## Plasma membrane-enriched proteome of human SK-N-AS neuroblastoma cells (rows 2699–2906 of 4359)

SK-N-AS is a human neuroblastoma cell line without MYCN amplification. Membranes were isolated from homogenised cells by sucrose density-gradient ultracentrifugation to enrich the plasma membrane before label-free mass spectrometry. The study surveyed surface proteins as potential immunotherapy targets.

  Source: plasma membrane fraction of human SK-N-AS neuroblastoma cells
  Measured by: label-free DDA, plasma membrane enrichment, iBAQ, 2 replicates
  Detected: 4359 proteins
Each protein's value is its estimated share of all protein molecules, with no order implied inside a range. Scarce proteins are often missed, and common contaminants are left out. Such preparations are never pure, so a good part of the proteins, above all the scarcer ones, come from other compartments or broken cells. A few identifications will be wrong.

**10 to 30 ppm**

| Symbol | Description |
| --- | --- |
| ADGRA2 | Adhesion G protein-coupled receptor A2 |
| AKR1B1 | Aldo-keto reductase family 1 member B1 |
| ALG14 | UDP-N-acetylglucosamine transferase subunit ALG14 |
| AMIGO2 | Amphoterin-induced protein 2 |
| AP3B1 | AP-3 complex subunit beta-1 |
| APRT | Adenine phosphoribosyltransferase |
| ASF1B | Histone chaperone ASF1B |
| BCAT1 | Branched-chain-amino-acid aminotransferase, cytosolic |
| BRAT1 | Integrator complex assembly factor BRAT1 |
| C1orf43 | Protein C1orf43 |
| C2orf49 | Ashwin |
| CCDC137 | Coiled-coil domain-containing protein 137 |
| CD2BP2 | CD2 antigen cytoplasmic tail-binding protein 2 |
| CHMP4A | Charged multivesicular body protein 4a |
| CHRAC1 | Chromatin accessibility complex protein 1 |
| CIB1 | Calcium and integrin-binding protein 1 |
| CLCN2 | Chloride channel protein 2 |
| CLCN6 | H(+)/Cl(-) exchange transporter 6 |
| CNNM3 | Metal transporter CNNM3 |
| COA7 | Cytochrome c oxidase assembly factor 7 |
| COL3A1 | Collagen alpha-1(III) chain |
| COL6A1 | Collagen alpha-1(VI) chain |
| COPS3 | COP9 signalosome complex subunit 3 |
| CORO1B | Coronin-1B |
| CPSF4 | Cleavage and polyadenylation specificity factor subunit 4 |
| CXorf49 | Uncharacterized protein CXorf49 |
| DARS2 | Aspartate--tRNA ligase, mitochondrial |
| DDX39A | ATP-dependent RNA helicase DDX39A |
| DHRS13 | Dehydrogenase/reductase SDR family member 13 |
| DHRS2 | Dehydrogenase/reductase SDR family member 2, mitochondrial |
| DNAJB12 | DnaJ homolog subfamily B member 12 |
| DNAJB14 | DnaJ homolog subfamily B member 14 |
| DOCK7 | Dedicator of cytokinesis protein 7 |
| EMG1 | Ribosomal RNA small subunit methyltransferase NEP1 |
| ETF1 | Eukaryotic peptide chain release factor subunit 1 |
| EXOC4 | Exocyst complex component 4 |
| EXOSC10 | Exosome complex component 10 |
| FADD | FAS-associated death domain protein |
| FAM98B | Protein FAM98B |
| FBLN1 | Fibulin-1 |
| FIP1L1 | Pre-mRNA 3'-end-processing factor FIP1 |
| FMNL2 | Formin-like protein 2 |
| GCA | Grancalcin |
| GHDC | GH3 domain-containing protein |
| GNPNAT1 | Glucosamine 6-phosphate N-acetyltransferase |
| GOLGA2 | Golgin subfamily A member 2 |
| GPR108 | Protein GPR108 |
| GRM8 | Metabotropic glutamate receptor 8 |
| GSTO1 | Glutathione S-transferase omega-1 |
| GTF3C2 | General transcription factor 3C polypeptide 2 |
| HDAC2 | Histone deacetylase 2 |
| HNRNPAB | Heterogeneous nuclear ribonucleoprotein A/B |
| ITGA11 | Integrin alpha-11 |
| JTB | Protein JTB |
| KPNA1 | Importin subunit alpha-5 |
| KRIT1 | Krev interaction trapped protein 1 |
| LIMS1 | LIM and senescent cell antigen-like-containing domain protein 1 |
| LOXL2 | Lysyl oxidase homolog 2 |
| LRFN2 | Leucine-rich repeat and fibronectin type-III domain-containing protein 2 |
| LRP8 | Low-density lipoprotein receptor-related protein 8 |
| LYPLAL1 | Lysophospholipase-like protein 1 |
| MAGOH | Protein mago nashi homolog |
| MAP4 | Microtubule-associated protein 4 |
| MCL1 | Induced myeloid leukemia cell differentiation protein Mcl-1 |
| MCM2 | DNA replication licensing factor MCM2 |
| MCUR1 | Mitochondrial calcium uniporter regulator 1 |
| MIEF1 | Mitochondrial dynamics protein MIEF1 |
| MRPS10 | Small ribosomal subunit protein uS10m |
| MTFR1L | Mitochondrial fission regulator 1-like |
| MYO19 | Unconventional myosin-XIX |
| NCALD | Neurocalcin-delta |
| NCOA4 | Nuclear receptor coactivator 4 |
| NOLC1 | Nucleolar and coiled-body phosphoprotein 1 |
| NOM1 | Nucleolar MIF4G domain-containing protein 1 |
| NOSIP | Nitric oxide synthase-interacting protein |
| NTMT1 | N-terminal Xaa-Pro-Lys N-methyltransferase 1 |
| OGFOD3 | 2-oxoglutarate and iron-dependent oxygenase domain-containing protein 3 |
| ORC2 | Origin recognition complex subunit 2 |
| OSMR | Oncostatin-M-specific receptor subunit beta |
| PARP9 | Protein mono-ADP-ribosyltransferase PARP9 |
| PDAP1 | 28 kDa heat- and acid-stable phosphoprotein |
| PDIA5 | Protein disulfide-isomerase A5 |
| PEX19 | Peroxisomal biogenesis factor 19 |
| PEX26 | Peroxisome assembly protein 26 |
| PFKL | ATP-dependent 6-phosphofructokinase, liver type |
| PGM1 | Phosphoglucomutase-1 |
| PHF6 | PHD finger protein 6 |
| PMPCB | Mitochondrial-processing peptidase subunit beta |
| PMVK | Phosphomevalonate kinase |
| POFUT2 | GDP-fucose protein O-fucosyltransferase 2 |
| POGLUT2 | Protein O-glucosyltransferase 2 |
| PPIC | Peptidyl-prolyl cis-trans isomerase C |
| PPIE | Peptidyl-prolyl cis-trans isomerase E |
| PPOX | Protoporphyrinogen oxidase |
| PPP1R8 | Nuclear inhibitor of protein phosphatase 1 |
| PRAME | Melanoma antigen preferentially expressed in tumors |
| PRKAR2B | cAMP-dependent protein kinase type II-beta regulatory subunit |
| PRP4K | Serine/threonine-protein kinase PRP4 homolog |
| PRPH | Peripherin |
| PSMB8 | Proteasome subunit beta type-8 |
| PSMD5 | 26S proteasome non-ATPase regulatory subunit 5 |
| RAB11FIP1 | Rab11 family-interacting protein 1 |
| RAB4B | Ras-related protein Rab-4B |
| RAI14 | Ankycorbin |
| RBM14 | RNA-binding protein 14 |
| RFT1 | Man(5)GlcNAc(2)-PP-dolichol translocation protein RFT1 |
| RNASET2 | Ribonuclease T2 |
| RNF121 | E3 ubiquitin ligase RNF121 |
| RRAGA | Ras-related GTP-binding protein A |
| SEL1L3 | Protein sel-1 homolog 3 |
| SF3A1 | Splicing factor 3A subunit 1 |
| SH2D3C | SH2 domain-containing protein 3C |
| SLC27A4 | Long-chain fatty acid transport protein 4 |
| SLC2A6 | Solute carrier family 2, facilitated glucose transporter member 6 |
| SLC41A1 | Solute carrier family 41 member 1 |
| SLC45A4 | Solute carrier family 45 member 4 |
| SORD | Sorbitol dehydrogenase |
| SPR | Sepiapterin reductase |
| SRM | Spermidine synthase |
| STING1 | Stimulator of interferon genes protein |
| STMN3 | Stathmin-3 |
| STX1B | Syntaxin-1B |
| TAF15 | TATA-binding protein-associated factor 2N |
| TAMM41 | Phosphatidate cytidylyltransferase, mitochondrial |
| TBL3 | Transducin beta-like protein 3 |
| TBP | TATA-box-binding protein |
| TIA1 | Cytotoxic granule associated RNA binding protein TIA1 |
| TMEM168 | Transmembrane protein 168 |
| TMEM185B | Transmembrane protein 185B |
| TMEM209 | Transmembrane protein 209 |
| TRAPPC3 | Trafficking protein particle complex subunit 3 |
| TRAPPC8 | Trafficking protein particle complex subunit 8 |
| TRIM67 | Tripartite motif-containing protein 67 |
| TRMT2A | tRNA (uracil-5-)-methyltransferase homolog A |
| U2SURP | U2 snRNP-associated SURP motif-containing protein |
| UBXN8 | UBX domain-containing protein 8 |
| UGDH | UDP-glucose 6-dehydrogenase |
| USP7 | Ubiquitin carboxyl-terminal hydrolase 7 |
| VAC14 | Protein VAC14 homolog |
| VARS1 | Valine--tRNA ligase |
| VPS26C | Vacuolar protein sorting-associated protein 26C |
| ZDHHC6 | Palmitoyltransferase ZDHHC6 |

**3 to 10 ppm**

| Gene | Name |
| --- | --- |
| ABCA3 | Phospholipid-transporting ATPase ABCA3 |
| ACOT8 | Acyl-coenzyme A thioesterase 8 |
| ADD3 | Gamma-adducin |
| ADGRG6 | Adhesion G-protein coupled receptor G6 |
| AIFM2 | Ferroptosis suppressor protein 1 |
| AIP | AH receptor-interacting protein |
| ATP8A1 | Phospholipid-transporting ATPase IA |
| CALCOCO2 | Calcium-binding and coiled-coil domain-containing protein 2 |
| CDCA3 | Cell division cycle-associated protein 3 |
| CHIC2 | Cysteine-rich hydrophobic domain-containing protein 2 |
| CPVL | Probable serine carboxypeptidase CPVL |
| DIAPH1 | Protein diaphanous homolog 1 |
| ECI1 | Enoyl-CoA delta isomerase 1, mitochondrial |
| EFNB3 | Ephrin-B3 |
| EML4 | Echinoderm microtubule-associated protein-like 4 |
| EPHB4 | Ephrin type-B receptor 4 |
| EXT1 | Exostosin-1 |
| FAM171A1 | Protein FAM171A1 |
| FUBP3 | Far upstream element-binding protein 3 |
| GFM1 | Elongation factor G, mitochondrial |
| HNRNPLL | Heterogeneous nuclear ribonucleoprotein L-like |
| KCMF1 | E3 ubiquitin-protein ligase KCMF1 |
| LAP3 | Cytosol aminopeptidase |
| LUM | Lumican |
| LUZP1 | Leucine zipper protein 1 |
| MAGED2 | Melanoma-associated antigen D2 |
| MEAK7 | MTOR-associated protein MEAK7 |
| MPHOSPH10 | U3 small nucleolar ribonucleoprotein protein MPP10 |
| NAGPA | N-acetylglucosamine-1-phosphodiester alpha-N-acetylglucosaminidase |
| NDRG3 | Protein NDRG3 |
| NELFB | Negative elongation factor B |
| NUMA1 | Nuclear mitotic apparatus protein 1 |
| NUP133 | Nuclear pore complex protein Nup133 |
| OSBPL5 | Oxysterol-binding protein-related protein 5 |
| P3H1 | Prolyl 3-hydroxylase 1 |
| PAQR5 | Membrane progestin receptor gamma |
| PARP14 | Protein mono-ADP-ribosyltransferase PARP14 |
| PDCD10 | Programmed cell death protein 10 |
| PITPNA | Phosphatidylinositol transfer protein alpha isoform |
| POLRMT | DNA-directed RNA polymerase, mitochondrial |
| PRKAA1 | 5'-AMP-activated protein kinase catalytic subunit alpha-1 |
| PTPMT1 | Phosphatidylglycerophosphatase and protein-tyrosine phosphatase 1 |
| PTPN12 | Tyrosine-protein phosphatase non-receptor type 12 |
| RAD23B | UV excision repair protein RAD23 homolog B |
| RIMS2 | Regulating synaptic membrane exocytosis protein 2 |
| RMDN2 | Regulator of microtubule dynamics protein 2 |
| SEPHS1 | Selenide, water dikinase 1 |
| SERPINE2 | Glia-derived nexin |
| SLC25A17 | Peroxisomal membrane protein PMP34 |
| SLC26A2 | Sulfate transporter |
| SMARCD2 | SWI/SNF-related matrix-associated actin-dependent regulator of chromatin subfamily D member 2 |
| SMC1A | Structural maintenance of chromosomes protein 1A |
| SMC4 | Structural maintenance of chromosomes protein 4 |
| SPART | Spartin |
| SRP68 | Signal recognition particle subunit SRP68 |
| TELO2 | Telomere length regulation protein TEL2 homolog |
| TMEM245 | Transmembrane protein 245 |
| TPGS1 | Tubulin polyglutamylase complex subunit 1 |
| TRA2B | Transformer-2 protein homolog beta |
| TXNIP | Thioredoxin-interacting protein |
| UBAP2L | Ubiquitin-associated protein 2-like |
| UMPS | Uridine 5'-monophosphate synthase |
| UPF1 | Regulator of nonsense transcripts 1 |
| VAT1L | Synaptic vesicle membrane protein VAT-1 homolog-like |
| YARS2 | Tyrosine--tRNA ligase, mitochondrial |
| ZFR | Zinc finger RNA-binding protein |